Xenopus tropicalis ezr Ezrin [A0A6I8Q8X8]

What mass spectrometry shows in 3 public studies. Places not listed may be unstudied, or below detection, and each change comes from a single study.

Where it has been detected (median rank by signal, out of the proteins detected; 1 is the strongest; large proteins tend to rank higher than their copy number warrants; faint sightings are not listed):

  stratum corneum	#41 of 290 (1 study)
  toe tip with claw	#430 of 2100 (1 study)
  toe tip	#720 of 2300 (1 study)
  back skin	#740 of 2100 (1 study)

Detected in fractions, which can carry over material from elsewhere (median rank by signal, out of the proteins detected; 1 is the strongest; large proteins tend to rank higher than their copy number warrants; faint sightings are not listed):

  skin, stratum corneum	#88 of 1200 (1 study)

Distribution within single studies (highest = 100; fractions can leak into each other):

  toe tip with claw 100, toe tip 37, back skin 36

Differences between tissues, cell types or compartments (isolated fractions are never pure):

  clawed inner toe tips vs back skin — Xenopus tropicalis — 2.7x higher (n=3)